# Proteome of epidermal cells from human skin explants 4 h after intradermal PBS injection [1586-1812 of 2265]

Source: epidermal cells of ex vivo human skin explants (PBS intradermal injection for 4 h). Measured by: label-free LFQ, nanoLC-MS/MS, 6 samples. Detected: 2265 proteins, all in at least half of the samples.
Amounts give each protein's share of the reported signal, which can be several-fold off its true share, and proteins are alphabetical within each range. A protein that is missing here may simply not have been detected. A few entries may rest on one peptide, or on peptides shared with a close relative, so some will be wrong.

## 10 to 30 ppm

| gene name | protein name |
| --- | --- |
| AASDHPPT | L-aminoadipate-semialdehyde dehydrogenase-phosphopantetheinyl transferase |
| ABHD11 | sn-1-specific diacylglycerol lipase ABHD11 |
| ACLY | ATP-citrate synthase |
| ACOT1/ACOT2 | Acyl-coenzyme A thioesterase 1 |
| ACP1 | Low molecular weight phosphotyrosine protein phosphatase |
| ADH1A/ADH1B/ADH1C | Alcohol dehydrogenase 1A |
| AKAP13 | A-kinase anchor protein 13 |
| ALCAM | CD166 antigen |
| ALDH6A1 | Methylmalonate-semialdehyde/malonate-semialdehyde dehydrogenase [acylating], mitochondrial |
| ALOX12 | Polyunsaturated fatty acid lipoxygenase ALOX12 |
| AOX1 | Aldehyde oxidase |
| ARAP1 | Arf-GAP with Rho-GAP domain, ANK repeat and PH domain-containing protein 1 |
| ARG1 | Arginase-1 |
| ARHGEF5 | Rho guanine nucleotide exchange factor 5 |
| ARL1 | ADP-ribosylation factor-like protein 1 |
| ARNT | Aryl hydrocarbon receptor nuclear translocator |
| ASL | Argininosuccinate lyase |
| ATP6V1G1/ATP6V1G2 | V-type proton ATPase subunit G 1 |
| ATXN2L | Ataxin-2-like protein |
| BOP1 | Ribosome biogenesis protein BOP1 |
| BUB3 | Mitotic checkpoint protein BUB3 |
| CA1 | Carbonic anhydrase 1 |
| CA2 | Carbonic anhydrase 2 |
| CAPN2 | Calpain-2 catalytic subunit |
| CARS1 | Cysteine--tRNA ligase, cytoplasmic |
| CBLC | E3 ubiquitin-protein ligase CBL-C |
| CD163L1 | Scavenger receptor cysteine-rich type 1 protein M160 |
| CD207 | C-type lectin domain family 4 member K |
| CDK2/CDK3 | Cyclin-dependent kinase 2 |
| CEACAM1/CEACAM8/CEACAM5 | Cell adhesion molecule CEACAM1 |
| CISD2 | CDGSH iron-sulfur domain-containing protein 2 |
| CLEC11A | C-type lectin domain family 11 member A |
| CLIC2 | Chloride intracellular channel protein 2 |
| CLNS1A | Methylosome subunit pICln |
| CNN1 | Calponin-1 |
| CNOT1 | CCR4-NOT transcription complex subunit 1 |
| CNPY4 | Protein canopy homolog 4 |
| COBLL1 | Cordon-bleu protein-like 1 |
| COL18A1 | Collagen alpha-1(XVIII) chain |
| COL1A1 | Collagen alpha-1(I) chain |
| COLEC12 | Collectin-12 |
| COX5A | Cytochrome c oxidase subunit 5A, mitochondrial |
| CRYL1 | Lambda-crystallin homolog |
| CSDE1 | Cold shock domain-containing protein E1 |
| CSNK2A3/CSNK2A1 | Casein kinase II subunit alpha 3 |
| CTNNA2 | Catenin alpha-2 |
| CTNNBL1 | Beta-catenin-like protein 1 |
| CUL4A/CUL4B | Cullin-4A |
| CWH43 | PGAP2-interacting protein |
| CYBC1 | Cytochrome b-245 chaperone 1 |
| CYP4F12/CYP4F3 | Cytochrome P450 4F12 |
| DDAH1 | N(G),N(G)-dimethylarginine dimethylaminohydrolase 1 |
| DHODH | Dihydroorotate dehydrogenase (quinone), mitochondrial |
| DHRS7 | Dehydrogenase/reductase SDR family member 7 |
| DIAPH2 | Protein diaphanous homolog 2 |
| DIDO1 | Death-inducer obliterator 1 |
| DMAC2L | ATP synthase subunit s, mitochondrial |
| DNAJC11 | DnaJ homolog subfamily C member 11 |
| DNAJC7 | DnaJ homolog subfamily C member 7 |
| DOCK9/DOCK11 | Dedicator of cytokinesis protein 9 |
| DPF2 | Zinc finger protein ubi-d4 |
| DST | Dystonin |
| DYNC1LI1/DYNC1LI2 | Cytoplasmic dynein 1 light intermediate chain 1 |
| ECI2 | Enoyl-CoA delta isomerase 2 |
| EHHADH | Peroxisomal bifunctional enzyme |
| ENTPD1 | Ectonucleoside triphosphate diphosphohydrolase 1 |
| EPN1 | Epsin-1 |
| EPRS1 | Bifunctional glutamate/proline--tRNA ligase |
| EPX | Eosinophil peroxidase |
| EXOC3 | Exocyst complex component 3 |
| EXOSC6 | Exosome complex component MTR3 |
| FAT3 | Protocadherin Fat 3 |
| FXR2/FMR1 | RNA-binding protein FXR2 |
| GALNT1 | Polypeptide N-acetylgalactosaminyltransferase 1 |
| GBA1 | Lysosomal acid glucosylceramidase |
| GGT5 | Glutathione hydrolase 5 proenzyme |
| GLOD4 | Glyoxalase domain-containing protein 4 |
| GMPPB | Mannose-1-phosphate guanylyltransferase catalytic subunit beta |
| GRN | Progranulin |
| GSR | Glutathione reductase, mitochondrial |
| HBG1 | Hemoglobin subunit gamma-1 |
| HBZ | Hemoglobin subunit zeta |
| HDGFL2 | Hepatoma-derived growth factor-related protein 2 |
| HEXB | Beta-hexosaminidase subunit beta |
| HLA-E | HLA class I histocompatibility antigen, alpha chain E |
| HOOK1 | Protein Hook homolog 1 |
| HTT | Huntingtin |
| INF2 | Inverted formin-2 |
| INPP5D | Phosphatidylinositol 3,4,5-trisphosphate 5-phosphatase 1 |
| ISYNA1 | Inositol-3-phosphate synthase 1 |
| ITGA5 | Integrin alpha-5 |
| ITGA7 | Integrin alpha-7 |
| ITGB1 | Integrin beta-1 |
| ITGB5 | Integrin beta-5 |
| ITPR3/ITPR1 | Inositol 1,4,5-trisphosphate-gated calcium channel ITPR3 |
| KDM1A | Lysine-specific histone demethylase 1A |
| KRT75 | Keratin, type II cytoskeletal 75 |
| KRT85 | Keratin, type II cuticular Hb5 |
| KYAT3 | Kynurenine--oxoglutarate transaminase 3 |
| LACRT | Extracellular glycoprotein lacritin |
| LCN1/LCN1P1 | Lipocalin-1 |
| LLGL2 | LLGL scribble cell polarity complex component 2 |
| LMF2 | Lipase maturation factor 2 |
| LPCAT2 | Lysophosphatidylcholine acyltransferase 2 |
| MAN2C1 | Alpha-mannosidase 2C1 |
| MAPK13 | Mitogen-activated protein kinase 13 |
| MBP | Myelin basic protein |
| MCM7 | DNA replication licensing factor MCM7 |
| MFN2 | Mitofusin-2 |
| MICALL1 | MICAL-like protein 1 |
| MIF | Macrophage migration inhibitory factor |
| MIOS | GATOR2 complex protein MIOS |
| MMUT | Methylmalonyl-CoA mutase, mitochondrial |
| MNDA | Myeloid cell nuclear differentiation antigen |
| MRC1 | Macrophage mannose receptor 1 |
| MRPL18 | Large ribosomal subunit protein uL18m |
| MRPL19 | Large ribosomal subunit protein bL19m |
| MRPS2 | Small ribosomal subunit protein uS2m |
| MRPS34 | Small ribosomal subunit protein mS34 |
| MYL9 | Myosin regulatory light polypeptide 9 |
| MYO1D | Unconventional myosin-Id |
| NBAS | NBAS subunit of NRZ tethering complex |
| NDEL1 | Nuclear distribution protein nudE-like 1 |
| NDUFAF3 | NADH dehydrogenase [ubiquinone] 1 alpha subcomplex assembly factor 3 |
| NECAP2 | Adaptin ear-binding coat-associated protein 2 |
| NFKB1 | Nuclear factor NF-kappa-B p105 subunit |
| NIPSNAP2 | Protein NipSnap homolog 2 |
| NPEPL1 | Probable aminopeptidase NPEPL1 |
| NTPCR | Cancer-related nucleoside-triphosphatase |
| NUP153 | Nuclear pore complex protein Nup153 |
| NUP160 | Nuclear pore complex protein Nup160 |
| NUP205 | Nuclear pore complex protein Nup205 |
| NUP214 | Nuclear pore complex protein Nup214 |
| NUP43 | Nucleoporin Nup43 |
| OAT | Ornithine aminotransferase, mitochondrial |
| OXSR1/STK39 | Serine/threonine-protein kinase OSR1 |
| P3H3 | Prolyl 3-hydroxylase 3 |
| PAK2/PAK3 | Serine/threonine-protein kinase PAK 2 |
| PARG | Poly(ADP-ribose) glycohydrolase |
| PARP1 | Poly [ADP-ribose] polymerase 1 |
| PDIA4 | Protein disulfide-isomerase A4 |
| PDPR | Pyruvate dehydrogenase phosphatase regulatory subunit, mitochondrial |
| PDS5A | Sister chromatid cohesion protein PDS5 homolog A |
| PDS5B | Sister chromatid cohesion protein PDS5 homolog B |
| PGLYRP2 | N-acetylmuramoyl-L-alanine amidase |
| PITRM1 | Presequence protease, mitochondrial |
| PLCH2/PLCH1 | 1-phosphatidylinositol 4,5-bisphosphate phosphodiesterase eta-2 |
| PLOD1 | Procollagen-lysine,2-oxoglutarate 5-dioxygenase 1 |
| POFUT2 | GDP-fucose protein O-fucosyltransferase 2 |
| POLR1G | DNA-directed RNA polymerase I subunit RPA34 |
| POLR2B | DNA-directed RNA polymerase II subunit RPB2 |
| PPA1 | Inorganic pyrophosphatase |
| PPAT | Amidophosphoribosyltransferase |
| PPFIA3/PPFIA2/PPFIA4 | Liprin-alpha-3 |
| PPFIBP1 | Liprin-beta-1 |
| PREB | Guanine nucleotide-exchange factor SEC12 |
| PRKRA | Interferon-inducible double-stranded RNA-dependent protein kinase activator A |
| PRPS1/PRPS2/PRPS1L1 | Ribose-phosphate pyrophosphokinase 1 |
| PRXL2A | Peroxiredoxin-like 2A |
| PSMD7 | 26S proteasome non-ATPase regulatory subunit 7 |
| PTPN6 | Tyrosine-protein phosphatase non-receptor type 6 |
| RAB11FIP1/RAB11FIP2 | Rab11 family-interacting protein 1 |
| RAB27A | Ras-related protein Rab-27A |
| RAB3GAP2 | Rab3 GTPase-activating protein non-catalytic subunit |
| RANGAP1 | Ran GTPase-activating protein 1 |
| RFTN1 | Raftlin |
| RNASE2 | Non-secretory ribonuclease |
| RPL21 | Large ribosomal subunit protein eL21 |
| RPS7 | Small ribosomal subunit protein eS7 |
| S100A10 | Protein S100-A10 |
| SBF1 | Myotubularin-related protein 5 |
| SDHB | Succinate dehydrogenase [ubiquinone] iron-sulfur subunit, mitochondrial |
| SDR16C5 | Epidermal retinol dehydrogenase 2 |
| SEC16A | Protein transport protein Sec16A |
| SELENOM | Selenoprotein M |
| SEPTIN10 | Septin-10 |
| SETMAR | Histone-lysine N-methyltransferase SETMAR |
| SIRPA/SIRPB1/SIRPG | Tyrosine-protein phosphatase non-receptor type substrate 1 |
| SKIC2 | Superkiller complex protein 2 |
| SLC25A6/SLC25A4 | ADP/ATP translocase 3 |
| SLC27A3 | Long-chain fatty acid transport protein 3 |
| SLC4A1AP | Kanadaptin |
| SMARCA5/SMARCA1 | SWI/SNF-related matrix-associated actin-dependent regulator of chromatin subfamily A member 5 |
| SMARCD2/SMARCD1 | SWI/SNF-related matrix-associated actin-dependent regulator of chromatin subfamily D member 2 |
| SNW1 | SNW domain-containing protein 1 |
| SNX17 | Sorting nexin-17 |
| SNX8 | Sorting nexin-8 |
| SORBS3 | Vinexin |
| SPRR1B/SPRR1A | Cornifin-B |
| STEAP4 | Metalloreductase STEAP4 |
| STOM | Stomatin |
| STRN3 | Striatin-3 |
| STXBP3 | Syntaxin-binding protein 3 |
| SVIL | Supervillin |
| TANC1 | Protein TANC1 |
| TARDBP | TAR DNA-binding protein 43 |
| TBL3 | Transducin beta-like protein 3 |
| TFRC | Transferrin receptor protein 1 |
| TGFBI | Transforming growth factor-beta-induced protein ig-h3 |
| THEM6 | Protein THEM6 |
| TMED1 | Transmembrane emp24 domain-containing protein 1 |
| TMF1 | TATA element modulatory factor |
| TMLHE | Trimethyllysine dioxygenase, mitochondrial |
| TMX1 | Thioredoxin-related transmembrane protein 1 |
| TNFAIP2 | Tumor necrosis factor alpha-induced protein 2 |
| TNPO1 | Transportin-1 |
| TNPO3 | Transportin-3 |
| TPM1 | Tropomyosin alpha-1 chain |
| TRAF6 | TNF receptor-associated factor 6 |
| TTC1 | Tetratricopeptide repeat protein 1 |
| TUBB6 | Tubulin beta-6 chain |
| TXNRD1 | Thioredoxin reductase 1, cytoplasmic |
| TXNRD2 | Thioredoxin reductase 2, mitochondrial |
| U2AF1/U2AF1L4 | Splicing factor U2AF 35 kDa subunit |
| UCHL5 | Ubiquitin carboxyl-terminal hydrolase isozyme L5 |
| UEVLD | Ubiquitin-conjugating enzyme E2 variant 3 |
| UGDH | UDP-glucose 6-dehydrogenase |
| UGP2 | UTP--glucose-1-phosphate uridylyltransferase |
| UQCC1 | Ubiquinol-cytochrome c reductase complex assembly factor 1 |
| USP7 | Ubiquitin carboxyl-terminal hydrolase 7 |
| VPS13C | Intermembrane lipid transfer protein VPS13C |
| VPS18 | Vacuolar protein sorting-associated protein 18 homolog |
| VPS33A | Vacuolar protein sorting-associated protein 33A |
| WRNIP1 | ATPase WRNIP1 |
| XPNPEP2 | Xaa-Pro aminopeptidase 2 |
| YARS2 | Tyrosine--tRNA ligase, mitochondrial |
| ZZEF1 | Zinc finger ZZ-type and EF-hand domain-containing protein 1 |